**Proteome of glucose-grown Pseudomonas putida KT2440 carrying plasmid pTE518 (rows 1–415 of 2079)**

Pseudomonas putida KT2440 is a soil bacterium used as a host for biomanufacturing, and it can naturally consume the five-carbon alcohol isoprenol (3-methyl-3-buten-1-ol), a candidate biofuel. These wild-type cells carried plasmid pTE518, a construct from work building an isoprenol-responsive biosensor. They were grown on glucose without isoprenol, and whole-cell protein was analysed.

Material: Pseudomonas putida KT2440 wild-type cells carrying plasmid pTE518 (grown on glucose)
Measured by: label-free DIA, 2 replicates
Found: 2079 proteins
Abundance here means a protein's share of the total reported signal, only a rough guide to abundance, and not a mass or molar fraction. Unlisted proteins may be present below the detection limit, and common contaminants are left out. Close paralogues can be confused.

| gene | name | amount (%) |
| --- | --- | --- |
| tufB/tufA | Elongation factor Tu-B | 4.1 |
| groEL | Chaperonin GroEL | 2 |
| atpD | ATP synthase subunit beta | 1.2 |
| fusA | Elongation factor G 1 | 1.2 |
| arcA | Arginine deiminase | 1.1 |
| dnaK | Chaperone protein DnaK | 1.1 |
| atpA | ATP synthase subunit alpha | 1 |
| rplL | Large ribosomal subunit protein bL12 | 0.93 |
| sucC | Succinate--CoA ligase [ADP-forming] subunit beta | 0.86 |
| aceE | Pyruvate dehydrogenase E1 component | 0.83 |
| rpoB | DNA-directed RNA polymerase subunit beta | 0.82 |
| groES | Co-chaperonin GroES | 0.8 |
| hupB | DNA-binding protein HU-beta | 0.79 |
| rpoC | DNA-directed RNA polymerase subunit beta' | 0.78 |
| tsf | Elongation factor Ts | 0.78 |
| rplA | Large ribosomal subunit protein uL1 | 0.77 |
| PP_1015 | Sugar ABC transporter, periplasmic sugar-binding protein | 0.74 |
| acnB | Aconitate hydratase B | 0.68 |
| rpsA | 30S ribosomal protein S1 | 0.67 |
| PP_0397 | Protein kinase | 0.66 |
| glnA | Glutamine synthetase | 0.64 |
| PP_1084 | Antioxidant, AhpC/Tsa family | 0.63 |
| maeB | Malic enzyme | 0.59 |
| lpdG | Dihydrolipoyl dehydrogenase | 0.57 |
| rplE | Large ribosomal subunit protein uL5 | 0.56 |
| ilvC | Ketol-acid reductoisomerase (NADP(+)) | 0.56 |
| arcB | Ornithine carbamoyltransferase, catabolic | 0.54 |
| PP_4012 | Isocitrate dehydrogenase, NADP-dependent, monomeric-type | 0.51 |
| sucD | Succinyl-CoA ligase | 0.5 |
| rplB | Large ribosomal subunit protein uL2 | 0.49 |
| PP_3839 | Alcohol dehydrogenase, zinc-containing | 0.49 |
| pnp | Polyribonucleotide nucleotidyltransferase | 0.47 |
| clpB | Chaperone protein ClpB | 0.46 |
| cspA-2 | Cold shock protein CspA | 0.46 |
| PP_0545 | Aldehyde dehydrogenase family protein | 0.44 |
| proC-1 | Pyrroline-5-carboxylate reductase | 0.44 |
| aceF | Acetyltransferase component of pyruvate dehydrogenase complex | 0.44 |
| pgl | 6-phosphogluconolactonase | 0.44 |
| rpoA | DNA-directed RNA polymerase subunit alpha | 0.43 |
| PP_5234 | Nitrogen regulatory protein P-II | 0.42 |
| eda | 2-dehydro-3-deoxyphosphogluconate aldolase/4-hydroxy-2-oxoglutarate aldolase | 0.41 |
| efp | Elongation factor P | 0.41 |
| metK | S-adenosylmethionine synthase | 0.4 |
| kgdB | Dihydrolipoyllysine-residue succinyltransferase component of 2-oxoglutarate dehydrogenase complex | 0.4 |
| htpG | Chaperone protein HtpG | 0.4 |
| oprF | Outer membrane protein OprF | 0.39 |
| rplC | Large ribosomal subunit protein uL3 | 0.39 |
| rplJ | Large ribosomal subunit protein uL10 | 0.38 |
| carB | Carbamoyl phosphate synthase large chain | 0.38 |
| rpsD | Small ribosomal subunit protein uS4 | 0.38 |
| oprI | Outer membrane lipoprotein OprI | 0.37 |
| tig | Trigger factor | 0.36 |
| PP_2648 | Universal stress protein family | 0.35 |
| ndk | Nucleoside diphosphate kinase | 0.34 |
| acpP | Acyl carrier protein | 0.33 |
| rplY | Large ribosomal subunit protein bL25 | 0.32 |
| oadA | Oxaloacetate decarboxylase, alpha subunit | 0.32 |
| gap-2 | Glyceraldehyde-3-phosphate dehydrogenase | 0.32 |
| rpsB | Small ribosomal subunit protein uS2 | 0.31 |
| PP_5007 | Polyhydroxyalkanoate granule-associated protein GA2 | 0.31 |
| pal | Peptidoglycan-associated lipoprotein | 0.31 |
| fliC | Flagellin | 0.3 |
| rplF | Large ribosomal subunit protein uL6 | 0.3 |
| rpsG | Small ribosomal subunit protein uS7 | 0.29 |
| kgdA | 2-oxoglutarate dehydrogenase, E1 component | 0.29 |
| ppsA | Phosphoenolpyruvate synthase | 0.29 |
| rplO | Large ribosomal subunit protein uL15 | 0.29 |
| tyrB-1 | Aromatic-amino-acid aminotransferase | 0.29 |
| aspS | Aspartate--tRNA(Asp/Asn) ligase | 0.28 |
| zwf-1 | Glucose-6-phosphate 1-dehydrogenase | 0.28 |
| PP_4202 | Electron transfer flavoprotein, beta subunit | 0.28 |
| rplD | Large ribosomal subunit protein uL4 | 0.28 |
| purA | Adenylosuccinate synthetase | 0.27 |
| PP_0985 | Cold-shock domain family protein | 0.27 |
| edd | 6-phosphogluconate dehydratase | 0.27 |
| gap-1 | Glyceraldehyde-3-phosphate dehydrogenase | 0.27 |
| gltA | Citrate synthase | 0.27 |
| accC-2 | Acetyl-CoA carboxylase, biotin carboxylase | 0.27 |
| atpF | ATP synthase subunit b | 0.26 |
| rplK | Large ribosomal subunit protein uL11 | 0.26 |
| PP_3775 | Sarcosine oxidase, putative | 0.26 |
| purL | Phosphoribosylformylglycinamidine synthase | 0.26 |
| pepA | Probable cytosol aminopeptidase | 0.26 |
| PP_2080 | NAD-specific glutamate dehydrogenase | 0.25 |
| infB | Translation initiation factor IF-2 | 0.25 |
| rpsH | Small ribosomal subunit protein uS8 | 0.24 |
| gltB | Glutamate synthase, large subunit | 0.24 |
| PP_0168 | Surface adhesion protein, putative | 0.24 |
| rne | Ribonuclease E | 0.24 |
| PP_1366 | Transcriptional regulator MvaT, P16 subunit | 0.24 |
| PP_3443 | Glyceraldehyde-3-phosphate dehydrogenase, putative | 0.23 |
| rplS | Large ribosomal subunit protein bL19 | 0.23 |
| rplR | Large ribosomal subunit protein uL18 | 0.23 |
| PP_0913 | Imelysin-like domain-containing protein | 0.23 |
| PP_3089 | Type VI secretion system effector, Hcp1 family | 0.23 |
| PP_1210 | DNA-binding stress protein, putative | 0.23 |
| icd | Isocitrate dehydrogenase | 0.23 |
| rpsJ | Small ribosomal subunit protein uS10 | 0.23 |
| rpsE | Small ribosomal subunit protein uS5 | 0.22 |
| argG | Argininosuccinate synthase | 0.22 |
| rplP | Large ribosomal subunit protein uL16 | 0.22 |
| PP_4473 | Aspartate kinase | 0.22 |
| potF-2 | Putrescine ABC transporter, periplasmic putrescine-binding protein | 0.22 |
| leuA | 2-isopropylmalate synthase | 0.22 |
| PP_0766 | DUF1329 domain-containing protein | 0.22 |
| PP_4867 | Branched-chain amino acid ABC transporter, periplasmic amino acid-binding protein | 0.21 |
| glyA2 | Serine hydroxymethyltransferase 2 | 0.21 |
| fda | Fructose-1,6-bisphosphate aldolase | 0.21 |
| rpsM | Small ribosomal subunit protein uS13 | 0.21 |
| eno | Enolase | 0.21 |
| PP_1018 | Sugar ABC transporter, ATP-binding subunit | 0.21 |
| ilvE | Branched-chain-amino-acid aminotransferase | 0.21 |
| nuoG | NADH-quinone oxidoreductase subunit G | 0.2 |
| serA | D-3-phosphoglycerate dehydrogenase | 0.2 |
| rpsC | Small ribosomal subunit protein uS3 | 0.2 |
| nusA | Transcription termination/antitermination protein NusA | 0.2 |
| sdhA | Succinate dehydrogenase flavoprotein subunit | 0.2 |
| PP_3784 | Conserved domain protein | 0.2 |
| cysNC | Sulfate adenylyltransferase subunit 1 | 0.2 |
| rplT | Large ribosomal subunit protein bL20 | 0.19 |
| pykA | Pyruvate kinase | 0.19 |
| PP_1478 | Xenobiotic reductase, putative | 0.19 |
| ilvD | Dihydroxy-acid dehydratase | 0.19 |
| katG | Catalase-peroxidase | 0.19 |
| lysS | Lysine--tRNA ligase | 0.19 |
| rplU | Large ribosomal subunit protein bL21 | 0.19 |
| guaA | GMP synthase [glutamine-hydrolyzing] | 0.19 |
| rplI | Large ribosomal subunit protein bL9 | 0.19 |
| rplN | Large ribosomal subunit protein uL14 | 0.19 |
| argS | Arginine--tRNA ligase | 0.18 |
| sodB | Superoxide dismutase [Fe] | 0.18 |
| rpsF | Small ribosomal subunit protein bS6 | 0.18 |
| valS | Valine--tRNA ligase | 0.18 |
| alaS | Alanine--tRNA ligase | 0.18 |
| PP_1071 | Amino acid ABC transporter, periplasmic amino acid-binding protein | 0.18 |
| rho | Transcription termination factor Rho | 0.17 |
| PP_2006 | Protein OrfX2/OrfX3/P47 domain-containing protein | 0.17 |
| arcC | Carbamate kinase | 0.17 |
| PP_5008 | Polyhydroxyalkanoate granule-associated protein GA1 | 0.17 |
| sdhB | Succinate dehydrogenase, iron-sulfur protein | 0.17 |
| atpG | ATP synthase gamma chain | 0.17 |
| PP_0258 | LysM domain protein | 0.17 |
| rpsI | Small ribosomal subunit protein uS9 | 0.17 |
| braC | Branched-chain amino acid ABC transporter, periplasmic amino acid-binding protein | 0.17 |
| leuS | Leucine--tRNA ligase | 0.16 |
| rpsL | Small ribosomal subunit protein uS12 | 0.16 |
| trx-2 | Thioredoxin | 0.16 |
| gmd | GDP-mannose 4,6-dehydratase | 0.16 |
| cysI | Sulphite reductase hemoprotein, beta subunit | 0.15 |
| ileS | Isoleucine--tRNA ligase | 0.15 |
| frr | Ribosome-recycling factor | 0.15 |
| ilvB | Acetolactate synthase | 0.15 |
| accC-1 | Acetyl-CoA carboxylase, biotin carboxylase | 0.15 |
| PP_2928 | Saccharopine dehydrogenase | 0.15 |
| pyrG | CTP synthase | 0.15 |
| tolC | Agglutination protein | 0.15 |
| davT | 5-aminovalerate aminotransferase DavT | 0.15 |
| PP_5303 | Endoribonuclease | 0.14 |
| prs | Ribose-phosphate pyrophosphokinase | 0.14 |
| glgP | Alpha-1,4 glucan phosphorylase | 0.14 |
| glyS | Glycine--tRNA ligase beta subunit | 0.14 |
| PP_0763 | Medium-chain-fatty-acid CoA ligase | 0.14 |
| ppa | Inorganic pyrophosphatase | 0.14 |
| PP_4448 | Helicase HerA central domain-containing protein | 0.13 |
| thrC | Threonine synthase | 0.13 |
| trpB | Tryptophan synthase beta chain | 0.13 |
| tktA | Transketolase | 0.13 |
| PP_4201 | Electron transfer flavoprotein, alpha subunit | 0.13 |
| adk | Adenylate kinase | 0.13 |
| rpsQ | Small ribosomal subunit protein uS17 | 0.13 |
| prlC | Oligopeptidase A | 0.13 |
| pepN | Aminopeptidase N | 0.13 |
| PP_4037 | Glutamate synthase, small subunit, putative | 0.13 |
| purB | Adenylosuccinate lyase | 0.13 |
| rpmC | Large ribosomal subunit protein uL29 | 0.13 |
| infC | Translation initiation factor IF-3 | 0.13 |
| mreB | Rod shape-determining protein MreB | 0.13 |
| hslU | ATP-dependent protease ATPase subunit HslU | 0.13 |
| PP_0674 | ABC transporter, ATP-binding protein | 0.13 |
| PP_0897 | Fumarate hydratase, class I | 0.12 |
| leuB | 3-isopropylmalate dehydrogenase | 0.12 |
| rpsR | Small ribosomal subunit protein bS18 | 0.12 |
| purC | Phosphoribosylaminoimidazole-succinocarboxamide synthase | 0.12 |
| proS | Proline--tRNA ligase | 0.12 |
| hupN | DNA-binding protein HU, form N | 0.12 |
| accB | Acetyl-CoA carboxylase, biotin carboxyl carrier protein | 0.12 |
| purH | Bifunctional purine biosynthesis protein PurH | 0.12 |
| grpE | Protein GrpE | 0.12 |
| cheW | Purine-binding chemotaxis protein CheW | 0.12 |
| ntrC | Two-component response regulator NtrC | 0.12 |
| asd | Aspartate-semialdehyde dehydrogenase | 0.12 |
| PP_5044 | GTP-binding protein TypA/BipA | 0.12 |
| nadE | NH(3)-dependent NAD(+) synthetase | 0.12 |
| rplQ | Large ribosomal subunit protein bL17 | 0.12 |
| tufA | Elongation factor Tu-A | 0.12 |
| pgi2/pgi1 | Glucose-6-phosphate isomerase 2 | 0.11 |
| thrS | Threonine--tRNA ligase | 0.11 |
| PP_0227 | Cysteine ABC transporter, periplasmic cysteine-binding protein, putative | 0.11 |
| ahpC | Alkyl hydroperoxide reductase, C subunit | 0.11 |
| tpx | Probable thiol peroxidase | 0.11 |
| rpmB | Large ribosomal subunit protein bL28 | 0.11 |
| serS | Serine--tRNA ligase | 0.11 |
| fabG | 3-oxoacyl-(Acyl-carrier-protein) reductase | 0.11 |
| rplX | Large ribosomal subunit protein uL24 | 0.11 |
| rplV | Large ribosomal subunit protein uL22 | 0.11 |
| davD | Glutarate-semialdehyde dehydrogenase | 0.11 |
| rplW | Large ribosomal subunit protein uL23 | 0.11 |
| glcB | Malate synthase G | 0.11 |
| guaB | Inosine-5'-monophosphate dehydrogenase | 0.11 |
| rpsP | Small ribosomal subunit protein bS16 | 0.11 |
| bfr | Ferroxidase | 0.11 |
| pgk | Phosphoglycerate kinase | 0.1 |
| argD | Acetylornithine aminotransferase | 0.1 |
| argH | Argininosuccinate lyase | 0.1 |
| purM | Phosphoribosylformylglycinamidine cyclo-ligase | 0.1 |
| PP_5395 | N(4)-bis(aminopropyl)spermidine synthase C-terminal domain-containing protein | 0.1 |
| PP_0680 | ATP-dependent protease, putative | 0.1 |
| fabB | 3-oxoacyl-(Acyl-carrier-protein) synthase I | 0.1 |
| PP_2187 | Universal stress protein family | 0.1 |
| nuoC | NADH-quinone oxidoreductase subunit C/D | 0.1 |
| petC | Ubiquinol--cytochrome c reductase, cytochrome c1 | 0.1 |
| ftsA | Cell division protein ftsA | 0.1 |
| ohr | Organic hydroperoxide resistance protein | 0.1 |
| nrdA | Ribonucleoside-diphosphate reductase | 0.1 |
| argC1 | N-acetyl-gamma-glutamyl-phosphate reductase 1 | 0.1 |
| fabV | Enoyl-[acyl-carrier-protein] reductase [NADH] | 0.1 |
| ompH | Outer membrane protein OmpH | 0.1 |
| PP_4841 | Branched-chain amino acid ABC transporter, periplasmic amino acid-binding protein, putative | 0.099 |
| PP_1121 | OmpA family protein | 0.098 |
| gpmI | 2,3-bisphosphoglycerate-independent phosphoglycerate mutase | 0.097 |
| ccoO-1 | Cytochrome c oxidase, cbb3-type, subunit II | 0.097 |
| PP_4054 | DUF2934 domain-containing protein | 0.096 |
| PP_1325 | Lipoprotein, putative | 0.096 |
| murA | UDP-N-acetylglucosamine 1-carboxyvinyltransferase | 0.096 |
| kguD | 2-ketogluconate 6-phosphate reductase | 0.095 |
| atpH | ATP synthase subunit delta | 0.094 |
| aceA | Isocitrate lyase | 0.093 |
| PP_4038 | Dihydroorotate dehydrogenase family protein | 0.093 |
| hisS | Histidine--tRNA ligase | 0.092 |
| PP_2396 | DUF4174 domain-containing protein | 0.092 |
| tolB | Tol-Pal system protein TolB | 0.092 |
| glgX | Glycogen operon protein GlgX homolog | 0.092 |
| deaD | ATP-dependent RNA helicase DeaD | 0.091 |
| clpX | ATP-dependent Clp protease ATP-binding subunit ClpX | 0.091 |
| rpoD | RNA polymerase sigma factor RpoD | 0.091 |
| bamB | Outer membrane protein assembly factor BamB | 0.091 |
| hflC | Protein HflC | 0.09 |
| minD | Site-determining protein | 0.09 |
| lpxC | UDP-3-O-acyl-N-acetylglucosamine deacetylase | 0.09 |
| fumC-1 | Fumarate hydratase class II | 0.089 |
| secA | Protein translocase subunit SecA | 0.089 |
| PP_0282 | Amino acid ABC transporter, periplasmic amino acid-binding protein | 0.089 |
| pheT | Phenylalanine--tRNA ligase beta subunit | 0.089 |
| gyrA | DNA gyrase subunit A | 0.088 |
| cynT | Carbonic anhydrase | 0.088 |
| trpE | Anthranilate synthase, component I | 0.088 |
| tyrB-2 | Aromatic-amino-acid aminotransferase | 0.088 |
| dnaN | Beta sliding clamp | 0.088 |
| fur | Transcriptional regulator Fur | 0.088 |
| gcvT-1 | Aminomethyltransferase | 0.086 |
| katA | Catalase | 0.086 |
| atpC | ATP synthase epsilon chain | 0.086 |
| petA | Ubiquinol-cytochrome c reductase iron-sulfur subunit | 0.086 |
| PP_1157 | Acetolactate synthase, catabolic, putative | 0.085 |
| hom | Homoserine dehydrogenase | 0.085 |
| hisD | Histidinol dehydrogenase | 0.085 |
| gltX | Glutamate--tRNA ligase | 0.085 |
| metG | Methionine--tRNA ligase | 0.084 |
| metF | Methylenetetrahydrofolate reductase | 0.084 |
| nuoF | NADH dehydrogenase I, F subunit | 0.083 |
| PP_1099 | Cold-shock domain family protein | 0.083 |
| mmsA-2 | Methylmalonate semialdehyde dehydrogenase | 0.082 |
| lsfA | Antioxidant protein LsfA | 0.082 |
| hisZ | ATP phosphoribosyltransferase regulatory subunit | 0.081 |
| rpsN | Small ribosomal subunit protein uS14 | 0.081 |
| PP_3611 | Uncharacterized protein | 0.081 |
| PP_1238 | Lipoprotein, putative | 0.079 |
| glnS | Glutamine--tRNA ligase | 0.079 |
| fleQ | Transcriptional regulator FleQ | 0.078 |
| PP_4486 | Basic amino acid ABC transporter, periplasmic basic amino acid-binding protein | 0.078 |
| fusB/fusA | Elongation factor G 2 | 0.078 |
| trpS | Tryptophan--tRNA ligase | 0.078 |
| gyrB | DNA gyrase subunit B | 0.077 |
| galU | UTP--glucose-1-phosphate uridylyltransferase | 0.077 |
| rmlA | Glucose-1-phosphate thymidylyltransferase | 0.076 |
| ansB | Glutaminase-asparaginase | 0.076 |
| suhB | Extragenic suppressor protein SuhB | 0.076 |
| purT | Formate-dependent phosphoribosylglycinamide formyltransferase | 0.076 |
| PP_0885 | Dipeptide ABC transporter, periplasmic peptide-binding protein | 0.076 |
| dapB | 4-hydroxy-tetrahydrodipicolinate reductase | 0.076 |
| accD | Acetyl-coenzyme A carboxylase carboxyl transferase subunit beta | 0.075 |
| lon-2 | Lon protease | 0.075 |
| PP_1786 | Glycosyl transferase, putative | 0.074 |
| PP_1661 | Dehydrogenase subunit, putative | 0.074 |
| PP_2304 | Peptidylprolyl isomerase | 0.074 |
| hisG | ATP phosphoribosyltransferase | 0.074 |
| zipA | Cell division protein ZipA | 0.073 |
| gntP | Gluconate transporter | 0.073 |
| rmlB | dTDP-glucose 4,6-dehydratase | 0.073 |
| rpsK | Small ribosomal subunit protein uS11 | 0.073 |
| acnA | Aconitate hydratase | 0.073 |
| rpsU | Small ribosomal subunit protein bS21 | 0.073 |
| PP_2161 | Chromosome partitioning protein ParA | 0.072 |
| PP_0287 | AsmA domain-containing protein | 0.072 |
| rplM | Large ribosomal subunit protein uL13 | 0.071 |
| carA | Carbamoyl phosphate synthase small chain | 0.071 |
| ilvN | Acetolactate synthase, small subunit | 0.071 |
| hflK | HflK protein | 0.071 |
| nusG | Transcription termination/antitermination protein NusG | 0.071 |
| PP_1770 | 3-phosphoshikimate 1-carboxyvinyltransferase | 0.071 |
| dapD | 2,3,4,5-tetrahydropyridine-2,6-dicarboxylate N-succinyltransferase | 0.07 |
| acsA1 | Acetyl-coenzyme A synthetase 1 | 0.07 |
| rdgC | Recombination-associated protein RdgC | 0.07 |
| glk | Glucokinase | 0.069 |
| PP_2036 | Dihydrodipicolinate synthase, putative | 0.069 |
| surA | Chaperone SurA | 0.069 |
| metY | O-acetylhomoserine sulfhydrylase | 0.069 |
| ppiB | Peptidyl-prolyl cis-trans isomerase | 0.068 |
| tal | Transaldolase | 0.067 |
| relA | GTP pyrophosphokinase | 0.067 |
| gltD | Glutamate synthase, small subunit | 0.067 |
| rhlE | ATP-dependent RNA helicase RhlE | 0.067 |
| dacA | D-alanyl-D-alanine carboxypeptidase | 0.067 |
| dapA | 4-hydroxy-tetrahydrodipicolinate synthase | 0.067 |
| chrR | Quinone reductase | 0.067 |
| PP_0395 | Type IV piliation protein | 0.066 |
| rapA | RNA polymerase-associated protein RapA | 0.066 |
| PP_3662 | Decarboxylase family protein | 0.066 |
| purF | Amidophosphoribosyltransferase | 0.066 |
| PP_5118 | Thiosulfate sulfurtransferase, putative | 0.066 |
| PP_0368 | Acyl-CoA dehydrogenase, putative | 0.065 |
| ccoP-1 | Cbb3-type cytochrome c oxidase subunit | 0.065 |
| vacB | Ribonuclease R | 0.065 |
| rpmA | Large ribosomal subunit protein bL27 | 0.064 |
| hisA | 1-(5-phosphoribosyl)-5-[(5-phosphoribosylamino)methylideneamino] imidazole-4-carboxamide isomerase | 0.064 |
| argB | Acetylglutamate kinase | 0.064 |
| pheS | Phenylalanine--tRNA ligase alpha subunit | 0.064 |
| secD | Protein translocase subunit SecD | 0.064 |
| PP_4034 | N-carbamoyl-beta-alanine amidohydrolase, putative | 0.064 |
| PP_1993 | Motility protein fimV | 0.064 |
| secY | Protein translocase subunit SecY | 0.063 |
| PP_3904 | Uncharacterized protein | 0.063 |
| PP_4944 | Carbamoyltransferase, NodU family | 0.063 |
| PP_0817 | Aminotransferase, class I | 0.063 |
| pyrB | Aspartate carbamoyltransferase catalytic subunit | 0.063 |
| coaD | Phosphopantetheine adenylyltransferase | 0.063 |
| rpsT | Small ribosomal subunit protein bS20 | 0.062 |
| ychF | Ribosome-binding ATPase YchF | 0.062 |
| purD | Phosphoribosylamine--glycine ligase | 0.061 |
| potF-1 | Putrescine ABC transporter, periplasmic putrescine-binding protein | 0.061 |
| gatA | Glutamyl-tRNA(Gln) amidotransferase subunit A | 0.061 |
| PP_0482 | Ferroxidase | 0.061 |
| trpC | Indole-3-glycerol phosphate synthase | 0.06 |
| lptE | LPS-assembly lipoprotein LptE | 0.06 |
| malQ | 4-alpha-glucanotransferase | 0.06 |
| PP_1635 | DNA-binding response regulator | 0.059 |
| rpoZ | DNA-directed RNA polymerase subunit omega | 0.059 |
| accA | Acetyl-coenzyme A carboxylase carboxyl transferase subunit alpha | 0.059 |
| PP_3765 | Transcriptional regulator MvaT, P16 subunit, putative | 0.059 |
| PP_4684 | Aminoglycoside phosphotransferase domain-containing protein | 0.059 |
| PP_3761 | Sensor histidine kinase/response regulator | 0.058 |
| algP | Alginate regulatory protein AlgP | 0.058 |
| gcvH2 | Glycine cleavage system H protein 2 | 0.058 |
| PP_1776 | Mannose-6-phosphate isomerase/mannose-1-phosphate guanylyltransferase | 0.058 |
| PP_2335 | Citrate synthase | 0.058 |
| PP_4178 | Dienelactone hydrolase family protein | 0.057 |
| glyQ | Glycine--tRNA ligase alpha subunit | 0.057 |
| algY | Alginate biosynthesis negative regulator, serine protease AlgY | 0.057 |
| PP_5206 | Membrane fusion protein | 0.057 |
| PP_0188 | Uroporphyrin-III C-methyltransferase, putative | 0.057 |
| murE | UDP-N-acetylmuramoyl-L-alanyl-D-glutamate--2,6-diaminopimelate ligase | 0.057 |
| PP_2947 | Transcriptional regulator MvaT, P16 subunit, putative | 0.057 |
| PP_3431 | ThiJ/PfpI family protein | 0.057 |
| PP_3145 | DUF3313 domain-containing protein | 0.056 |
| PP_0753 | Lipoprotein, putative | 0.056 |
| cbpA | Curved DNA-binding protein | 0.056 |
| PP_1726 | ABC transporter, periplasmic binding protein | 0.056 |
| bamA | Outer membrane protein assembly factor BamA | 0.056 |
| proA | Gamma-glutamyl phosphate reductase | 0.056 |
| PP_5267 | Cytochrome c5 | 0.056 |
| serC | Phosphoserine aminotransferase | 0.056 |
| hemY | HemY protein | 0.055 |
| fumC | Fumarate hydratase class II | 0.055 |
| fklB-2 | Peptidyl-prolyl cis-trans isomerase | 0.055 |
| trpA | Tryptophan synthase alpha chain | 0.055 |
| PP_0824 | Phosphate ABC transporter, periplasmic phosphate-binding protein, putative | 0.055 |
| gatB | Aspartyl/glutamyl-tRNA(Asn/Gln) amidotransferase subunit B | 0.055 |
| dksA | RNA polymerase-binding transcription factor DksA | 0.054 |
| ppiC-2 | Peptidyl-prolyl cis-trans isomerase C | 0.054 |
| putA | Bifunctional protein PutA | 0.054 |
| PP_1291 | PhoH family protein | 0.054 |
| trxB | Thioredoxin reductase | 0.054 |
| iscS | Cysteine desulfurase IscS | 0.054 |
| PP_5058 | Carboxyl-terminal protease | 0.054 |
| qor-1 | Quinone oxidoreductase | 0.054 |
| PP_0396 | UPF0229 protein PP_0396 | 0.053 |
| PP_4981 | UPF0312 protein PP_4981 | 0.053 |
| cysK | Cysteine synthase | 0.053 |
| aapJ | General amino acid ABC transporter, periplasmic binding protein | 0.053 |
| PP_0864 | Ornithine decarboxylase, putative | 0.053 |
| PP_4203 | Electron transfer flavoprotein-ubiquinone oxidoreductase, putative | 0.053 |
| PP_1081 | Glutaredoxin | 0.053 |
| PP_1659 | Cytochrome C | 0.053 |
| ptsP | Phosphoenolpyruvate-protein phosphotransferase PtsP | 0.053 |
| PP_0750 | Aminopeptidase | 0.053 |
| opgG | Glucans biosynthesis protein G | 0.052 |
| glmU | Bifunctional protein GlmU | 0.052 |
| pmbA | PmbA protein | 0.052 |
| PP_1787 | Tetratricopeptide repeat protein | 0.052 |
| leuD | 3-isopropylmalate dehydratase small subunit | 0.052 |
| PP_5365 | Cyclopropane-fatty-acyl-phospholipid synthase, putative | 0.052 |
| purE | N5-carboxyaminoimidazole ribonucleotide mutase | 0.051 |
| cspD | Cold-shock protein CspD | 0.051 |
| ycgR | Flagellar brake protein YcgR | 0.051 |
| PP_5156 | DUF4399 domain-containing protein | 0.051 |

The most abundant proteins are the usual core of a growing bacterium: elongation factors Tu and G, the GroEL/GroES and DnaK chaperones, ATP synthase subunits, RNA polymerase and ribosomal proteins. Arginine deiminase and catabolic ornithine carbamoyltransferase, which make ATP from arginine, are also among the top proteins.